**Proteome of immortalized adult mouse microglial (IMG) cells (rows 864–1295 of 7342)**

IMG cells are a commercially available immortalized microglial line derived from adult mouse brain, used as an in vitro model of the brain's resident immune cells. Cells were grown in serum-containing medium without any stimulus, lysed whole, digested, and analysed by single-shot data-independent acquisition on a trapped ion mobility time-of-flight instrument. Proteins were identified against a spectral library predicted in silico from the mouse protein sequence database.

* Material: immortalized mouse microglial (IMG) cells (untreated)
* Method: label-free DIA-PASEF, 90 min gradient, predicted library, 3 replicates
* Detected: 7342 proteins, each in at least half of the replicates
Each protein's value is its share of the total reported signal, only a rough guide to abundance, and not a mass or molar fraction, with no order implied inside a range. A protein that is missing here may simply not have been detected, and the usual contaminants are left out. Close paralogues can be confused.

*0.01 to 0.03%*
Acetoacetyl-CoA synthetase (Aacs); ATP-dependent translocase ABCB1 (Abcb1b); ATP-binding cassette sub-family E member 1 (Abce1); ATP-binding cassette sub-family F member 2 (Abcf2); BRISC complex subunit Abraxas 2 (Abraxas2); Long-chain specific acyl-CoA dehydrogenase, mitochondrial (Acadl); Acetyl-CoA acetyltransferase, cytosolic (Acat2); Apoptotic chromatin condensation inducer in the nucleus (Acin1); Cytosolic acyl coenzyme A thioester hydrolase (Acot7); Long-chain-fatty-acid--CoA ligase 5 (Acsl5); Actin-like protein 6A (Actl6a); Alpha-actinin-1 (Actn1).
Alpha-centractin (Actr1a); Aminoacylase-1 (Acy1); Adhesion G protein-coupled receptor E5 (Adgre5); Acireductone dioxygenase (Adi1); Adenosine kinase (Adk); Proteasomal ubiquitin receptor ADRM1 (Adrm1); Mitochondrial inner membrane m-AAA protease component AFG3L2 (Afg3l2); Protein argonaute-2 (Ago2); Alkyldihydroxyacetonephosphate synthase, peroxisomal (Agps); AHNAK nucleoprotein 2 (Ahnak2); Aminoacyl tRNA synthase complex-interacting multifunctional protein 1 (Aimp1); CD166 antigen (Alcam).
Aldehyde dehydrogenase family 16 member A1 (Aldh16a1); Dolichyl pyrophosphate Glc1Man9GlcNAc2 alpha-1,3-glucosyltransferase (Alg8); Arachidonate 5-lipoxygenase-activating protein (Alox5ap); Annexin A1 (Anxa1); Annexin A7 (Anxa7); AP-1 complex subunit beta-1 (Ap1b1); AP-1 complex subunit mu-1 (Ap1m1); AP-2 complex subunit alpha-1 (Ap2a1); Amyloid beta A4 precursor protein-binding family B member 1-interacting protein (Apbb1ip); Acylamino-acid-releasing enzyme (Apeh); MICOS complex subunit Mic27 (Apool); ADP-ribosylation factor 5 (Arf5).
Brefeldin A-inhibited guanine nucleotide-exchange protein 3 (Arfgef3); Rho GTPase-activating protein 1 (Arhgap1); Rho GTPase-activating protein 21 (Arhgap21); Rho guanine nucleotide exchange factor 7 (Arhgef7); ADP-ribosylation factor-like protein 1 (Arl1); PRA1 family protein 3 (Arl6ip5); Actin-related protein 2/3 complex subunit 3 (Arpc3); Acid ceramidase (Asah1); Outer mitochondrial transmembrane helix translocase (Atad1); Atlastin-3 (Atl3); Copper transport protein ATOX1 (Atox1); ATP synthase F(0) complex subunit k, mitochondrial (Atp5mk).
V-type proton ATPase subunit S1 (Atp6ap1); V-type proton ATPase subunit d 1 (Atp6v0d1); Ataxin-2-like protein (Atxn2l); Tyrosine-protein kinase BAZ1B (Baz1b); B-cell receptor-associated protein 29 (Bcap29); Myc box-dependent-interacting protein 1 (Bin1); Flavin reductase (NADPH) (Blvrb); BMS1 homolog, ribosome assembly protein (Yeast) (Bms1); Ribosome biogenesis protein BOP1 (Bop1); Calumenin (Calu); Calcium/calmodulin-dependent protein kinase type 1 (Camk1); F-actin-capping protein subunit alpha-2 (Capza2).
Catalase (Cat); Chromobox protein homolog 5 (Cbx5); Cell division cycle and apoptosis regulator protein 1 (Ccar1); T-cell-specific surface glycoprotein CD28 (Cd28); Ubiquitin-conjugating enzyme E2 R1 (Cdc34); Cyclin-dependent kinase 1 (Cdk1); Cyclin-dependent kinase 4 (Cdk4); Centrosomal protein of 290 kDa (Cep290); Ceramide synthase 2 (Cers2); Chromodomain-helicase-DNA-binding protein 4 (Chd4); Cholesin (Chlsn); Probable cytosolic iron-sulfur protein assembly protein CIAO1 (Ciao1).
Chloride intracellular channel protein 4 (Clic4); Clathrin interactor 1 (Clint1); ATP-dependent Clp protease proteolytic subunit, mitochondrial (Clpp); Clathrin light chain A (Clta); Clustered mitochondria protein homolog (Cluh); N-acylneuraminate cytidylyltransferase (Cmas); CKLF-like MARVEL transmembrane domain-containing protein 7 (Cmtm7); Protein canopy homolog 2 (Cnpy2); Coatomer subunit gamma-1 (Copg1); COP9 signalosome complex subunit 8 (Cops8); Coronin-1B (Coro1b); Cytochrome c oxidase subunit 5A, mitochondrial (Cox5a).
Protein CREG1 (Creg1); Crk-like protein (Crkl); Cold shock domain-containing protein E1 (Csde1); Tyrosine-protein kinase CSK (Csk); Casein kinase I isoform gamma-1 (Csnk1g1); Cysteine and glycine-rich protein 1 (Csrp1); CTP synthase 1 (Ctps1); Dipeptidyl peptidase 1 (Ctsc); Cullin-3 (Cul3); CYFIP-related Rac1 interactor B (Cyrib); Dolichyl-diphosphooligosaccharide--protein glycosyltransferase subunit DAD1 (Dad1); Dystroglycan 1 (Dag1).
DAZ-associated protein 1 (Dazap1); Lipoamide acyltransferase component of branched-chain alpha-keto acid dehydrogenase complex, mitochondrial (Dbt); Dephospho-CoA kinase domain-containing protein (Dcakd); Protein DDI1 homolog 2 (Ddi2); Probable ATP-dependent RNA helicase DDX27 (Ddx27); Probable ATP-dependent RNA helicase DDX46 (Ddx46); Probable ATP-dependent RNA helicase DDX6 (Ddx6); Derlin-1 (Derl1); Dehydrogenase/reductase SDR family member 1 (Dhrs1); DnaJ homolog subfamily A member 3, mitochondrial (Dnaja3); DnaJ homolog subfamily B member 11 (Dnajb11); DnaJ homolog subfamily C member 11 (Dnajc11).
DnaJ homolog subfamily C member 2 (Dnajc2); DnaJ homolog subfamily C member 25 (Dnajc25); Dynamin-1-like protein (Dnm1l); DNA (cytosine-5)-methyltransferase 1 (Dnmt1); Dedicator of cytokinesis protein 2 (Dock2); Developmentally-regulated GTP-binding protein 1 (Drg1); Cytoplasmic dynein 1 light intermediate chain 1 (Dync1li1); Dynein light chain 1, cytoplasmic (Dynll1); Enoyl-CoA hydratase, mitochondrial (Echs1); Enoyl-CoA delta isomerase 1, mitochondrial (Eci1); EH domain-containing protein 4 (Ehd4); Eukaryotic translation initiation factor 1 (Eif1/Eif1b).
Eukaryotic translation initiation factor 3 subunit E (Eif3e); Eukaryotic translation initiation factor 3 subunit G (Eif3g); Eukaryotic translation initiation factor 3 subunit K (Eif3k); Eukaryotic translation initiation factor 3 subunit L (Eif3l); Elongin-C (Eloc); Very long chain fatty acid elongase 1 (Elovl1); Emerin (Emd); Protein 4.1 (Epb41); DNA excision repair protein ERCC-6-like (Ercc6l); Enhancer of rudimentary homolog (Erh); Erlin-2 (Erlin2); ERO1-like protein alpha (Ero1a).
Extended synaptotagmin-1 (Esyt1); Constitutive coactivator of PPAR-gamma-like protein 1 (FAM120A); Fatty acyl-CoA reductase 1 (Far1); Phenylalanine--tRNA ligase alpha subunit (Farsa); Pre-mRNA 3'-end-processing factor FIP1 (Fip1l1); Peptidyl-prolyl cis-trans isomerase FKBP8 (Fkbp8); Formin-binding protein 1 (Fnbp1); Ferritin heavy chain (Fth1); Ferritin light chain 1 (Ftl1); pre-rRNA 2'-O-ribose RNA methyltransferase FTSJ3 (Ftsj3); N-acetylgalactosaminyltransferase 7 (Galnt7); H/ACA ribonucleoprotein complex subunit 1 (Gar1).
Glutamine amidotransferase-like class 1 domain-containing protein 3, mitochondrial (Gatd3); 2-amino-3-ketobutyrate coenzyme A ligase, mitochondrial (Gcat); Glutamate--cysteine ligase catalytic subunit (Gclc); Glutamate--cysteine ligase regulatory subunit (Gclm); Stalled ribosome sensor GCN1 (Gcn1); Elongation factor G, mitochondrial (Gfm1); Glutamine--fructose-6-phosphate aminotransferase [isomerizing] 1 (Gfpt1); GDP-L-fucose synthase (Gfus); Golgi apparatus protein 1 (Glg1); Lactoylglutathione lyase (Glo1); Glyoxalase domain-containing protein 4 (Glod4); GMP synthase [glutamine-hydrolyzing] (Gmps).
Guanine nucleotide-binding protein G(i) subunit alpha-3 (Gnai3); Guanine nucleotide-binding protein G(o) subunit alpha (Gnao1); Guanine nucleotide-binding protein G(q) subunit alpha (Gnaq); Guanine nucleotide-binding protein G(s) subunit alpha isoforms short (Gnas); Guanine nucleotide-binding protein-like 3 (Gnl3); Progranulin (Grn); Gasdermin-D (Gsdmd); Glutathione reductase, mitochondrial (Gsr); Glutathione S-transferase Mu 1 (Gstm1); General transcription factor IIF subunit 1 (Gtf2f1); H-2 class I histocompatibility antigen, D-B alpha chain (H2-D1); Hydroxyacyl-coenzyme A dehydrogenase, mitochondrial (Hadh).
Histidine--tRNA ligase, cytoplasmic (Hars1); Holocytochrome c-type synthase (Hccs); Histone deacetylase 1 (Hdac1); Vigilin (Hdlbp); HEAT repeat-containing protein 1 (Heatr1); Beta-hexosaminidase subunit beta (Hexb); 3-hydroxyisobutyrate dehydrogenase, mitochondrial (Hibadh); Heterogeneous nuclear ribonucleoprotein L-like (Hnrnpll); Heterogeneous nuclear ribonucleoprotein R (Hnrnpr); Heterogeneous nuclear ribonucleoprotein U-like protein 1 (Hnrnpul1); Estradiol 17-beta-dehydrogenase 11 (Hsd17b11); Serine protease HTRA2, mitochondrial (Htra2).
Isoleucine--tRNA ligase, mitochondrial (Iars2); Interleukin-10 receptor subunit beta (Il10rb); Importin-4 (Ipo4); Importin-7 (Ipo7); Isochorismatase domain-containing protein 1 (Isoc1); Protein Jade-3 (Jade3); Lysine--tRNA ligase (Kars1); Kinesin-1 heavy chain (Kif5b); Histone-lysine N-methyltransferase 2A (Kmt2a); Importin subunit alpha-1 (Kpna2); Importin subunit alpha-7 (Kpna6); KRR1 small subunit processome component homolog (Krr1).
Endoribonuclease LACTB2 (Lactb2); Cytosol aminopeptidase (Lap3); La-related protein 1 (Larp1); Ribosomal biogenesis protein LAS1L (Las1l); Leukocyte immunoglobulin-like receptor subfamily B member 4A (Lilrb4a); LIM and senescent cell antigen-like-containing domain protein 1 (Lims1); Vesicular integral-membrane protein VIP36 (Lman2); Lamin-B2 (Lmnb2); Leucyl-cystinyl aminopeptidase (Lnpep); Leupaxin (Lpxn); Prolow-density lipoprotein receptor-related protein 1 (Lrp1); Leucine-rich repeat flightless-interacting protein 1 (Lrrfip1).
Luc7-like protein 3 (Luc7l3); Cell growth-regulating nucleolar protein (Lyar); Cation-dependent mannose-6-phosphate receptor (M6pr); Protein MAK16 homolog (Mak16); Microtubule-associated protein 1S (Map1s); Mitogen-activated protein kinase 1 (Mapk1); Mitogen-activated protein kinase 14 (Mapk14); DNA replication licensing factor MCM3 (Mcm3); DNA replication licensing factor MCM4 (Mcm4); DNA replication licensing factor MCM6 (Mcm6); DNA replication licensing factor MCM7 (Mcm7); Malignant T-cell-amplified sequence 1 (Mcts1).
Methionine aminopeptidase 2 (Metap2); Methylmalonyl-CoA mutase, mitochondrial (Mmut); Mitochondrial pyruvate carrier 2 (Mpc2); Mannose-P-dolichol utilization defect 1 protein (Mpdu1); U3 small nucleolar ribonucleoprotein protein MPP10 (Mphosph10); Large ribosomal subunit protein bL12m (Mrpl12); Small ribosomal subunit protein mS31 (Mrps31); Small ribosomal subunit protein uS5m (Mrps5); DNA mismatch repair protein Msh6 (Msh6); Male-specific lethal 1 homolog (Msl1); Metallothionein-1 (Mt1); Mitochondrial carrier homolog 2 (Mtch2).
Bifunctional methylenetetrahydrofolate dehydrogenase/cyclohydrolase, mitochondrial (Mthfd2); Myotrophin (Mtpn); Exosome RNA helicase MTR4 (Mtrex); Unconventional myosin-Ig (Myo1g); Myoferlin (Myof); N-alpha-acetyltransferase 15, NatA auxiliary subunit (Naa15); N-alpha-acetyltransferase 25, NatB auxiliary subunit (Naa25); Neutrophil cytosol factor 2 (Ncf2); Nck-associated protein 1-like (Nckap1l); Protein NDRG1 (Ndrg1); NADH dehydrogenase [ubiquinone] 1 alpha subcomplex subunit 10, mitochondrial (Ndufa10); NADH dehydrogenase [ubiquinone] 1 alpha subcomplex subunit 9, mitochondrial (Ndufa9).
NADH dehydrogenase [ubiquinone] iron-sulfur protein 2, mitochondrial (Ndufs2); NADH dehydrogenase [ubiquinone] flavoprotein 1, mitochondrial (Ndufv1); NADH dehydrogenase [ubiquinone] flavoprotein 2, mitochondrial (Ndufv2); E3 ubiquitin-protein ligase NEDD4 (Nedd4); MKI67 FHA domain-interacting nucleolar phosphoprotein (Nifk); 60S ribosome subunit biogenesis protein NIP7 homolog (Nip7); NAD(P) transhydrogenase, mitochondrial (Nnt); Nucleolar protein 11 (Nol11); BOS complex subunit NOMO1 (Nomo1); Nucleolar protein 16 (Nop16); NPC intracellular cholesterol transporter 1 (Npc1); Puromycin-sensitive aminopeptidase (Npepps).
Nucleoplasmin-3 (Npm3); Nuclear receptor subfamily 2 group C member 1 (Nr2c1); Sterol-4-alpha-carboxylate 3-dehydrogenase, decarboxylating (Nsdhl); Vesicle-fusing ATPase (Nsf); NSFL1 cofactor p47 (Nsfl1c); NudC domain-containing protein 2 (Nudcd2); Cleavage and polyadenylation specificity factor subunit 5 (Nudt21); Nuclear pore complex protein Nup155 (Nup155); Nuclear pore complex protein Nup214 (Nup214); Nuclear pore complex protein Nup50 (Nup50); Nuclear pore complex protein Nup98-Nup96 (Nup98); Serine/threonine-protein kinase OSR1 (Oxsr1).
Platelet-activating factor acetylhydrolase IB subunit alpha2 (Pafah1b2); PALM2-AKAP2 fusion protein (Pakap); Protein PBDC1 (Pbdc1); 28 kDa heat- and acid-stable phosphoprotein (Pdap1); Programmed cell death 6-interacting protein (Pdcd6ip); Pyridoxal-dependent decarboxylase domain-containing protein 1 (Pdxdc1); 6-phosphogluconolactonase (Pgls); Phosphoglucomutase-1 (Pgm1); Lysosomal phospholipase A and acyltransferase (Pla2g15); 1-phosphatidylinositol 4,5-bisphosphate phosphodiesterase gamma-2 (Plcg2); 5'-3' exonuclease PLD4 (Pld4); Perilipin-3 (Plin3).
Pyridoxal phosphate homeostasis protein (Plpbp); Mitochondrial-processing peptidase subunit alpha (Pmpca); Mitochondrial-processing peptidase subunit beta (Pmpcb); Pinin (Pnn); Polyribonucleotide nucleotidyltransferase 1, mitochondrial (Pnpt1); Protein phosphatase 1G (Ppm1g); Serine/threonine-protein phosphatase PP1-alpha catalytic subunit (Ppp1ca); Serine/threonine-protein phosphatase 2A 55 kDa regulatory subunit B alpha isoform (Ppp2r2a); cAMP-dependent protein kinase catalytic subunit beta (Prkacb); cAMP-dependent protein kinase type I-alpha regulatory subunit (Prkar1a); Protein arginine N-methyltransferase 5 (Prmt5); U4/U6 small nuclear ribonucleoprotein Prp4 (Prpf4).
Proteasome subunit beta type-2 (Psmb2); 26S proteasome non-ATPase regulatory subunit 11 (Psmd11); 26S proteasome non-ATPase regulatory subunit 12 (Psmd12); 26S proteasome non-ATPase regulatory subunit 13 (Psmd13); 26S proteasome non-ATPase regulatory subunit 4 (Psmd4); 26S proteasome non-ATPase regulatory subunit 6 (Psmd6); 26S proteasome non-ATPase regulatory subunit 8 (Psmd8); Proteasome activator complex subunit 1 (Psme1); Proteasome assembly chaperone 1 (Psmg1); Phosphoserine phosphatase (Psph); Peptidyl-tRNA hydrolase 2, mitochondrial (Ptrh2); Poly(U)-binding-splicing factor PUF60 (Puf60).
Pumilio homolog 3 (Pum3); Pseudouridylate synthase 7 homolog (Pus7); Pyrroline-5-carboxylate reductase 3 (Pycr3); Glutamine--tRNA ligase (Qars1); Ras-related protein Rab-18 (Rab18); Ras-related protein Rab-32 (Rab32); Ras-related protein Rab-5A (Rab5a); Ras-related protein Rab-5B (Rab5b); GEL complex subunit OPTI (Rab5if); Ras-related protein Rab-8B (Rab8b); mRNA export factor (Rae1); RAF proto-oncogene serine/threonine-protein kinase (Raf1).
Ran-specific GTPase-activating protein (Ranbp1); E3 SUMO-protein ligase RanBP2 (Ranbp2); Ran GTPase-activating protein 1 (Rangap1); Ras-related protein Rap-1A (Rap1a); RNA-binding protein 39 (Rbm39); RNA-binding protein 7 (Rbm7); E3 ubiquitin-protein ligase RBX1 (Rbx1); Radixin (Rdx); Receptor expression-enhancing protein 5 (Reep5); Protein RER1 (Rer1); RNA-binding protein with serine-rich domain 1 (Rnps1); Replication protein A 32 kDa subunit (Rpa2).
Ribosome production factor 2 homolog (Rpf2); Large ribosomal subunit protein eL37 (Rpl37); Ras-related GTP-binding protein A (Rraga); Ribosome-binding protein 1 (Rrbp1); RRP12-like protein (Rrp12); Ribosomal RNA processing protein 1 homolog B (Rrp1b); Ribosome biogenesis regulatory protein homolog (Rrs1); Reticulon-4 (Rtn4); Protein S100-A4 (S100a4); Phosphatidylinositol-3-phosphatase SAC1 (Sacm1l); SUMO-activating enzyme subunit 1 (Sae1); Deoxynucleoside triphosphate triphosphohydrolase SAMHD1 (Samhd1).
Sorting and assembly machinery component 50 homolog (Samm50); Histone deacetylase complex subunit SAP18 (Sap18); Small COPII coat GTPase SAR1A (Sar1a); Succinate dehydrogenase cytochrome b560 subunit, mitochondrial (Sdhc); Protein SEC13 homolog (Sec13); Protein transport protein Sec23B (Sec23b); SEC23-interacting protein (Sec23ip); Protein sel-1 homolog 1 (Sel1l); Septin-11 (Septin11); Septin-2 (Septin2); Splicing factor 3A subunit 1 (Sf3a1); Splicing factor 3A subunit 2 (Sf3a2).
Splicing factor 3B subunit 4 (Sf3b4); Neutral amino acid transporter B(0) (Slc1a5); Mitochondrial dicarboxylate carrier (Slc25a10); Electrogenic aspartate/glutamate antiporter SLC25A12, mitochondrial (Slc25a12); Mitochondrial adenyl nucleotide antiporter SLC25A24 (Slc25a24); Sodium-coupled neutral amino acid symporter 2 (Slc38a2); SAFB-like transcription modulator (Sltm); SWI/SNF-related matrix-associated actin-dependent regulator of chromatin subfamily A member 4 (Smarca4); SWI/SNF-related matrix-associated actin-dependent regulator of chromatin subfamily A member 5 (Smarca5); SWI/SNF complex subunit SMARCC1 (Smarcc1); Structural maintenance of chromosomes protein 2 (Smc2); Structural maintenance of chromosomes protein 3 (Smc3).
Structural maintenance of chromosomes flexible hinge domain-containing protein 1 (Smchd1); Survival of motor neuron-related-splicing factor 30 (Smndc1); Acid sphingomyelinase-like phosphodiesterase 3b (Smpdl3b); N-lysine methyltransferase SMYD2 (Smyd2); Protein-lysine N-trimethyltransferase SMYD5 (Smyd5); U2 small nuclear ribonucleoprotein A' (Snrpa1); Small nuclear ribonucleoprotein-associated protein B (Snrpb/Snrpn); U2 small nuclear ribonucleoprotein B'' (Snrpb2); Small nuclear ribonucleoprotein E (Snrpe); SNW domain-containing protein 1 (Snw1); Sorting nexin-1 (Snx1); Sorting nexin-5 (Snx5).
Protein SON (Son); Msx2-interacting protein (Spen); Protein spinster homolog 1 (Spns1); Sorcin (Sri); Signal recognition particle subunit SRP72 (Srp72); SRSF protein kinase 1 (Srpk1); Serine/arginine repetitive matrix protein 1 (Srrm1); Single-stranded DNA-binding protein, mitochondrial (Ssbp1); Activated RNA polymerase II transcriptional coactivator p15 (Sub1); Succinate--CoA ligase [GDP-forming] subunit beta, mitochondrial (Suclg2); Protein SGT1 homolog (Sugt1); FACT complex subunit (Supt16).
Surfeit locus protein 6 (Surf6); Synaptogyrin-1 (Syngr1); TAF6-like RNA polymerase II p300/CBP-associated factor-associated factor 65 kDa subunit 6L (Taf6l); Serine/threonine-protein kinase TAO3 (Taok3); Transducin beta-like protein 3 (Tbl3); Transcription elongation factor A protein 1 (Tcea1); Treacle protein (Tcof1); Protein-glutamine gamma-glutamyltransferase 2 (Tgm2); THO complex subunit 2 (Thoc2); Mitochondrial import inner membrane translocase subunit TIM44 (Timm44); Mitochondrial import inner membrane translocase subunit TIM50 (Timm50); Transmembrane emp24 domain-containing protein 4 (Tmed4).
Transmembrane emp24 domain-containing protein 5 (Tmed5); Transmembrane protein 214 (Tmem214); Transmembrane protein 43 (Tmem43); Mitochondrial import receptor subunit TOM34 (Tomm34); Mitochondrial import receptor subunit TOM70 (Tomm70); Tripeptidyl-peptidase 2 (Tpp2); Transformer-2 protein homolog beta (Tra2b); tRNA (uracil-5-)-methyltransferase homolog A (Trmt2a); Elongation factor Ts, mitochondrial (Tsfm); Pre-rRNA-processing protein TSR1 homolog (Tsr1); Tubulin beta-6 chain (Tubb6); Thioredoxin domain-containing protein 5 (Txndc5).
SUMO-activating enzyme subunit 2 (Uba2); SUMO-conjugating enzyme UBC9 (Ube2i); Ubiquitin-conjugating enzyme E2 Z (Ube2z); Ubiquitin carboxyl-terminal hydrolase isozyme L3 (Uchl3); UTP--glucose-1-phosphate uridylyltransferase (Ugp2); Uridine 5'-monophosphate synthase (Umps); Regulator of nonsense transcripts 1 (Upf1); Ubiquitin carboxyl-terminal hydrolase 15 (Usp15); U3 small nucleolar RNA-associated protein 15 homolog (Utp15); U3 small nucleolar RNA-associated protein 18 homolog (Utp18); Protein VAC14 homolog (Vac14); Vacuolar protein sorting-associated protein 8 homolog (Vps8).
WD repeat-containing protein 13 (Wdr13); WD repeat-containing protein 18 (Wdr18); WD repeat-containing protein 43 (Wdr43); WD repeat-containing protein 5 (Wdr5); Exportin-1 (Xpo1); 5'-3' exoribonuclease 2 (Xrn2); Tyrosine--tRNA ligase, mitochondrial (Yars2); ATP-dependent zinc metalloprotease YME1L1 (Yme1l1); YTH domain-containing family protein 2 (Ythdf2); 14-3-3 protein eta (Ywhah); BUB3-interacting and GLEBS motif-containing protein ZNF207 (Znf207); Zinc finger Ran-binding domain-containing protein 2 (Zranb2).